Title: Gallus gallus RHOC (Rho-related GTP-binding protein RhoC)

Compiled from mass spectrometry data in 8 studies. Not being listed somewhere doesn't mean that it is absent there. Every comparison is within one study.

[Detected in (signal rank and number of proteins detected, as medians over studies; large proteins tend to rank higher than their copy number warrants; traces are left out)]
- brain	no. 230 of 6300 (1 study)
- liver	no. 440 of 5300 (1 study)
- DF-1 cells (Gallus gallus with Infectious bursal disease virus)	no. 440 of 2900 (1 study)
- DT40 cells	no. 680 of 5100 (2 studies, 600 to 760)
- DF-1 cells	no. 640 of 2800 (1 study)
- bursa of Fabricius (Gallus gallus with Reticuloendotheliosis virus)	no. 1400 of 5600 (1 study)
- embryonic fibroblasts	no. 970 of 2300 (1 study)

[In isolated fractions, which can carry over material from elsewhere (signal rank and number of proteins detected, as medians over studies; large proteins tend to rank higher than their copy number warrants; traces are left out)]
- pectoralis major muscle, sarcoplasmic reticulum	no. 240 of 1700 (1 study)
- DT40 cells, chromatin	no. 1400 of 5700 (1 study)